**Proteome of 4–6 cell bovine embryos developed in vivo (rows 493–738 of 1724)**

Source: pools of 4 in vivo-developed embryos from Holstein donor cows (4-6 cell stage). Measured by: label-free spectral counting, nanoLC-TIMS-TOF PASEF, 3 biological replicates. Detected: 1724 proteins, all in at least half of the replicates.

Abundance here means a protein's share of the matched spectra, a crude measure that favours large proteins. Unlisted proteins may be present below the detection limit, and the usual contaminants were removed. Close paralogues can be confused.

- SDHB – Succinate dehydrogenase [ubiquinone] iron-sulfur subunit, mitochondrial: 0.046%
- IPO5 – Importin 5: 0.046%
- LSM14B – Uncharacterized protein: 0.046%
- DNAJA1 – DnaJ homolog subfamily A member 1: 0.045%
- FGG – Fibrinogen gamma-B chain: 0.045%
- FLOT1 – Flotillin-1: 0.045%
- TIMM50 – Mitochondrial import inner membrane translocase subunit TIM50: 0.045%
- AHNAK – AHNAK nucleoprotein: 0.045%, detected in 2 of 3
- SLC25A5 – ADP/ATP translocase 2: 0.045%
- BCL2L13 – BCL2 like 13: 0.045%
- CFL2 – Cofilin-2: 0.045%
- VAPA – Vesicle-associated membrane protein-associated protein A: 0.045%
- FSD1 – Fibronectin type III and SPRY domain-containing protein 1: 0.045%
- APOA4 – Apolipoprotein A-IV: 0.045%
- ATP6AP1 – V-type proton ATPase subunit S1: 0.045%
- PDIA5 – Protein disulfide-isomerase A5: 0.045%
- PSMC2 – 26S proteasome regulatory subunit 7: 0.045%
- TPP1 – Tripeptidyl-peptidase 1: 0.045%
- SEL1L – SEL1L adaptor subunit of ERAD E3 ubiquitin ligase: 0.045%
- PSMD2 – 26S proteasome non-ATPase regulatory subunit 2: 0.044%
- MGC152281 – Uncharacterized protein: 0.044%
- ATP2B1 – Calcium-transporting ATPase: 0.044%
- LNPK – Endoplasmic reticulum junction formation protein lunapark: 0.044%
- ATP6V1C1 – V-type proton ATPase subunit C 1: 0.044%
- CDC37 – Hsp90 co-chaperone Cdc37: 0.044%
- AGPAT5 – 1-acylglycerol-3-phosphate O-acyltransferase 5: 0.044%
- SEC23A – Protein transport protein Sec23A: 0.044%
- ATP5PB – ATP synthase peripheral stalk subunit b, mitochondrial: 0.044%
- CDC42 – Cell division control protein 42 homolog: 0.044%
- ASNS – Asparagine synthetase [glutamine-hydrolyzing]: 0.044%
- TAX1BP1 – Tax1-binding protein 1 homolog: 0.043%
- TIMM21 – Mitochondrial import inner membrane translocase subunit Tim21: 0.043%
- DNAJA4 – DnaJ heat shock protein family (Hsp40) member A4: 0.043%
- EHD1 – EH domain-containing protein 1: 0.043%
- GDI1 – Rab GDP dissociation inhibitor alpha: 0.043%, detected in 2 of 3
- CDK1 – Cyclin-dependent kinase 1: 0.043%
- VAT1 – Vesicle amine transport 1: 0.043%
- ADSL – Adenylosuccinate lyase: 0.043%
- UBFD1 – Ubiquitin family domain containing 1: 0.043%
- NPEPL1 – Aminopeptidase-like 1: 0.043%
- ATP5ME – ATP synthase F(0) complex subunit e, mitochondrial: 0.043%
- NAP1L1 – Nucleosome assembly protein 1-like 1: 0.042%
- ACOT9 – Acyl-coenzyme A thioesterase 9, mitochondrial: 0.042%
- LAMTOR1 – Ragulator complex protein LAMTOR1: 0.042%
- TRIM28 – Tripartite motif containing 28: 0.042%
- NDUFA10 – NADH dehydrogenase [ubiquinone] 1 alpha subcomplex subunit 10, mitochondrial: 0.042%
- GLO1 – Lactoylglutathione lyase: 0.042%
- VARS1 – Valyl-tRNA synthetase: 0.042%
- PPP2R1A – Serine/threonine-protein phosphatase 2A 65 kDa regulatory subunit A alpha isoform: 0.042%
- FIS1 – Mitochondrial fission 1 protein: 0.042%
- AKAP1 – A-kinase anchoring protein 1: 0.042%
- TMED4 – Transmembrane p24 trafficking protein 4: 0.042%
- MDH1 – Malate dehydrogenase, cytoplasmic: 0.042%
- HSD17B12 – LOC789567 protein: 0.041%
- STRA6 – Receptor for retinol uptake STRA6: 0.041%
- NDUFA5 – NADH dehydrogenase [ubiquinone] 1 alpha subcomplex subunit 5: 0.041%
- DNAJB11 – DnaJ homolog subfamily B member 11: 0.041%
- ACTR2 – Actin-related protein 2: 0.041%
- ATP1B1 – Sodium/potassium-transporting ATPase subunit beta: 0.041%
- LMNB1 – Lamin B1: 0.041%, detected in 2 of 3
- RAD23B – UV excision repair protein RAD23 homolog B: 0.041%
- COPS4 – COP9 signalosome complex subunit 4: 0.041%
- NDUFA9 – NADH dehydrogenase [ubiquinone] 1 alpha subcomplex subunit 9, mitochondrial: 0.041%
- RACGAP1 – Rac GTPase activating protein 1: 0.041%
- GYG1 – Glycogenin 1: 0.041%
- E1BEG2 – Heterogeneous nuclear ribonucleoprotein A3: 0.041%
- AHSG – Alpha-2-HS-glycoprotein: 0.04%
- ENPP1 – Ectonucleotide pyrophosphatase/phosphodiesterase 1: 0.04%
- TBCE – Tubulin-specific chaperone E: 0.04%
- RPL4 – Large ribosomal subunit protein uL4: 0.04%
- CAPZB – F-actin-capping protein subunit beta: 0.04%
- RCN2 – Reticulocalbin 2: 0.04%
- RAB3C – Ras-related protein Rab-3C: 0.04%
- DDX1 – ATP-dependent RNA helicase DDX1: 0.04%
- RPL9 – Large ribosomal subunit protein uL6: 0.04%
- UBA6 – Ubiquitin like modifier activating enzyme 6: 0.04%
- TFAM – Transcription factor A, mitochondrial: 0.04%
- TUBB5 – Tubulin beta-5 chain: 0.04%
- RDH11 – Retinol dehydrogenase 11: 0.04%
- COPZ1 – Coatomer subunit zeta-1: 0.039%
- DECR1 – 2,4-dienoyl-CoA reductase 1: 0.039%
- p97bcnt2 – Bucentaur-2: 0.039%
- CAPS – Calcyphosin: 0.039%
- COPB2 – Coatomer subunit beta': 0.039%
- RPL18 – Large ribosomal subunit protein eL18: 0.039%
- CAD – Aspartate carbamoyltransferase: 0.039%
- NFS1 – Cysteine desulfurase, mitochondrial: 0.039%
- ACTR3 – Actin-related protein 3: 0.039%
- FLNA – Filamin A: 0.039%, detected in 2 of 3
- DYNLRB1 – Dynein light chain roadblock-type 1: 0.039%
- PCYOX1L – Prenylcysteine oxidase 1-like: 0.039%
- GOLGB1 – Golgin B1: 0.039%
- LOC508073 – MAGE domain-containing protein: 0.039%
- ERLIN1 – ER lipid raft associated 1: 0.039%
- ANXA4 – Annexin A4: 0.039%
- CSNK2A1 – Casein kinase II subunit alpha: 0.039%
- PARP1 – Poly [ADP-ribose] polymerase 1: 0.038%
- ATP2A2 – Calcium-transporting ATPase: 0.038%
- PDCD5 – Programmed cell death protein 5: 0.038%
- ASRGL1 – Isoaspartyl peptidase/L-asparaginase: 0.038%
- SMS – Spermine synthase: 0.038%
- ERLEC1 – Endoplasmic reticulum lectin 1: 0.038%
- RAB27A – Small monomeric GTPase: 0.038%
- ARF4 – ADP-ribosylation factor 4: 0.038%
- RMND1 – Required for meiotic nuclear division 1 homolog: 0.038%
- CDH1 – Cadherin-1: 0.038%
- RPL6 – Large ribosomal subunit protein eL6: 0.038%
- FN1 – Fibronectin: 0.038%
- GNG12 – Guanine nucleotide-binding protein G(I)/G(S)/G(O) subunit gamma-12: 0.037%
- HIBCH – 3-hydroxyisobutyryl-CoA hydrolase, mitochondrial: 0.037%
- DHRS4 – Dehydrogenase/reductase SDR family member 4: 0.037%
- RAB10 – RAB10 protein: 0.037%
- OSBPL1A – Oxysterol-binding protein: 0.037%
- ACSL1 – Acyl-CoA synthetase long chain family member 1: 0.037%
- STX6 – STX6 protein: 0.037%
- COX4I1 – Cytochrome c oxidase subunit 4 isoform 1, mitochondrial: 0.037%
- RPS8 – Small ribosomal subunit protein eS8: 0.037%
- LAMTOR2 – Ragulator complex protein LAMTOR2: 0.037%
- ITGAV – Integrin alpha-V: 0.037%
- COL2A1 – Collagen alpha-1(II) chain: 0.037%
- SLC25A22 – Mitochondrial glutamate carrier 1: 0.037%
- CKAP4 – Cytoskeleton associated protein 4: 0.037%, detected in 2 of 3
- NAXD – ATP-dependent (S)-NAD(P)H-hydrate dehydratase: 0.037%
- ALDH6A1 – Methylmalonate-semialdehyde/malonate-semialdehyde dehydrogenase [acylating], mitochondrial: 0.037%
- PSEN1 – Presenilin-1: 0.037%
- RUVBL1 – RuvB-like helicase: 0.036%
- C4 – Complement C4: 0.036%
- FMR1 – Synaptic functional regulator FMR1: 0.036%
- TPT1 – Translationally-controlled tumor protein: 0.036%
- COX5A – Cytochrome c oxidase subunit 5A, mitochondrial: 0.036%
- CFD – Complement factor D: 0.036%
- COPE – Coatomer subunit epsilon: 0.036%
- TMED7 – TMED7 protein: 0.036%
- B4GALT4 – Beta-1,4-galactosyltransferase 4: 0.036%
- NBR1 – NBR1 autophagy cargo receptor: 0.036%
- MTX2 – MTX2 protein: 0.036%
- HNRNPA2B1 – Heterogeneous nuclear ribonucleoproteins A2/B1: 0.036%
- PTPA – Serine/threonine-protein phosphatase 2A activator: 0.035%
- PSMA2 – Proteasome subunit alpha type-2: 0.035%
- SLC25A20 – Solute carrier family 25 (Carnitine/acylcarnitine translocase), member 20: 0.035%
- NUCB1 – Nucleobindin-1: 0.035%
- ATP6V1A – V-type proton ATPase catalytic subunit A: 0.035%
- TPI1 – Triosephosphate isomerase: 0.035%
- GNAI3 – G protein subunit alpha i3: 0.035%
- ATP5MK – ATP synthase F(0) complex subunit k, mitochondrial: 0.035%
- TSFM – Elongation factor Ts, mitochondrial: 0.035%
- LPL – Lipoprotein lipase: 0.035%
- HSD17B4 – Hydroxysteroid (17-beta) dehydrogenase 4: 0.035%
- DHRS7B – Dehydrogenase/reductase SDR family member 7B: 0.035%
- OLA1 – Obg-like ATPase 1: 0.035%
- PARP16 – Poly [ADP-ribose] polymerase: 0.035%
- CROT – Peroxisomal carnitine O-octanoyltransferase: 0.035%
- SLC30A9 – Solute carrier family 30 member 9: 0.035%
- SEMA3B – Semaphorin 3B: 0.035%
- ABHD10 – Palmitoyl-protein thioesterase ABHD10, mitochondrial: 0.035%
- LRRC59 – Leucine-rich repeat-containing protein 59: 0.035%
- SUCLA2 – Succinate--CoA ligase [ADP-forming] subunit beta, mitochondrial: 0.035%
- ECI2 – Enoyl-CoA delta isomerase 2: 0.035%
- ALDH4A1 – Delta-1-pyrroline-5-carboxylate dehydrogenase, mitochondrial: 0.035%
- MAP4 – Microtubule-associated protein 4: 0.035%
- E1B8G9 – Histone H2B: 0.035%, detected in 2 of 3
- COX7A1 – Cytochrome c oxidase subunit 7A1, mitochondrial: 0.034%
- GFM1 – Elongation factor G, mitochondrial: 0.034%
- CAMK2D – Calcium/calmodulin-dependent protein kinase type II subunit delta: 0.034%
- ARPC3 – Actin-related protein 2/3 complex subunit 3: 0.034%
- DYNC1LI1 – Dynein light intermediate chain: 0.034%
- MIA3 – Transport and Golgi organization protein 1 homolog: 0.034%
- BCS1L – Mitochondrial chaperone BCS1: 0.034%
- CLIC1 – Chloride intracellular channel protein 1: 0.034%
- SOD1 – Superoxide dismutase [Cu-Zn]: 0.034%
- ARFIP1 – ADP ribosylation factor interacting protein 1: 0.034%
- RAB24 – RAB24, member RAS oncogene family: 0.034%
- H1-3/H1-2 – Histone H1.3: 0.034%
- GNS – N-acetylglucosamine-6-sulfatase: 0.034%
- PSMC6 – 26S proteasome regulatory subunit 10B: 0.034%
- TOMM22 – Mitochondrial import receptor subunit TOM22 homolog: 0.034%
- TMED3 – Transmembrane p24 trafficking protein 3: 0.034%
- DNAJB1 – DnaJ homolog subfamily B member 1: 0.034%
- PON2 – Serum paraoxonase/arylesterase 2: 0.034%
- OSBPL3 – Oxysterol-binding protein: 0.034%
- SERPINC1 – Antithrombin-III: 0.033%
- CTTN – Cortactin: 0.033%
- CPOX – Coproporphyrinogen oxidase: 0.033%
- SEMA3G – Semaphorin 3G: 0.033%
- ENSEMBL:ENSBTAP00000007350 – (Bos taurus) similar to Complement C4-A precursor: 0.033%
- UQCRB – Cytochrome b-c1 complex subunit 7: 0.033%
- KNG1/KNG2 – Kininogen-1: 0.033%
- ARPC4 – Actin-related protein 2/3 complex subunit 4: 0.033%
- TMEM160 – Transmembrane protein 160: 0.033%
- ATP6V0D1 – V-type proton ATPase subunit d 1: 0.033%
- PRKAR1A – cAMP-dependent protein kinase type I-alpha regulatory subunit: 0.033%
- LETM1 – Mitochondrial proton/calcium exchanger protein: 0.033%
- HNRNPM – Heterogeneous nuclear ribonucleoprotein M: 0.033%, detected in 2 of 3
- TXNDC5 – Uncharacterized protein: 0.032%
- PLAT – Tissue-type plasminogen activator: 0.032%
- NDUFV2 – NADH dehydrogenase [ubiquinone] flavoprotein 2, mitochondrial: 0.032%
- TCAF2 – TRPM8 channel-associated factor 2: 0.032%
- FKBP4 – Peptidyl-prolyl cis-trans isomerase FKBP4: 0.032%
- HACD3 – Very-long-chain (3R)-3-hydroxyacyl-CoA dehydratase 3: 0.032%
- RPL7 – Large ribosomal subunit protein uL30: 0.032%
- CYC1 – Cytochrome c1, heme protein, mitochondrial: 0.032%
- RAB5C – Ras-related protein Rab-5C: 0.032%
- KARS1 – Lysine--tRNA ligase: 0.032%
- GPX4 – Phospholipid hydroperoxide glutathione peroxidase: 0.032%
- TMEM126A – Transmembrane protein 126A: 0.032%
- MAP1B – Microtubule associated protein 1B: 0.032%
- SERPINB6 – Serpin B6: 0.031%
- ITM2B – Integral membrane protein 2: 0.031%
- COCH – Cochlin: 0.031%
- E1B9B3 – Bcl-2-like protein 10: 0.031%
- ACSL6 – Acyl-CoA synthetase long chain family member 6: 0.031%
- SYNCRIP – Synaptotagmin binding cytoplasmic RNA interacting protein: 0.031%, detected in 2 of 3
- APOE – Apolipoprotein E: 0.031%
- TMEM205 – Transmembrane protein 205: 0.031%
- GOSR1 – Golgi SNAP receptor complex member 1: 0.031%
- NDUFV1 – NADH dehydrogenase [ubiquinone] flavoprotein 1, mitochondrial: 0.031%
- GNPDA2 – Glucosamine-6-phosphate deaminase 2: 0.031%, detected in 2 of 3
- LMAN1 – Lectin, mannose binding 1: 0.031%
- GOSR2 – Uncharacterized protein: 0.031%
- UQCRFS1 – Cytochrome b-c1 complex subunit Rieske, mitochondrial: 0.031%
- RETREG3 – Reticulophagy regulator family member 3: 0.031%
- RAP2C – Ras-related protein Rap-2c: 0.031%
- ALPL – Alkaline phosphatase, tissue-nonspecific isozyme: 0.031%
- ARF6 – ADP-ribosylation factor 6: 0.031%
- NDUFC2 – NADH dehydrogenase [ubiquinone] 1 subunit C2: 0.031%
- GUSB – Beta-glucuronidase: 0.03%
- NUCB2 – Nucleobindin 2: 0.03%
- RPS18 – Small ribosomal subunit protein uS13: 0.03%
- EIF1AX – Eukaryotic translation initiation factor 4C: 0.03%
- FKBP8 – Peptidylprolyl isomerase: 0.03%
- NGLY1 – N-glycanase 1: 0.03%
- ALDH3A2 – Aldehyde dehydrogenase 3 family member A2: 0.03%
- RAB14 – Ras-related protein Rab-14: 0.03%
- PYCR3 – Pyrroline-5-carboxylate reductase 3: 0.03%
- IDH3B – Isocitrate dehydrogenase [NAD] subunit beta, mitochondrial: 0.03%
- DNAJA2 – DnaJ homolog subfamily A member 2: 0.03%
- HBS1L – HBS1-like protein: 0.03%
- TOM1 – Target of myb1 membrane trafficking protein: 0.03%
- SNAP23 – Synaptosomal-associated protein: 0.03%
- PPID – Peptidyl-prolyl cis-trans isomerase D: 0.03%
- TRIM32 – Tripartite motif-containing 32: 0.03%
- SLC25A31 – ADP/ATP translocase 4: 0.03%
- COPS2 – COP9 signalosome complex subunit 2: 0.03%
- FAM21A – CAP-ZIP_m domain-containing protein: 0.03%
- ACADS – Short-chain-specific acyl-CoA dehydrogenase, mitochondrial: 0.03%
- USP28 – Ubiquitin specific peptidase 28: 0.03%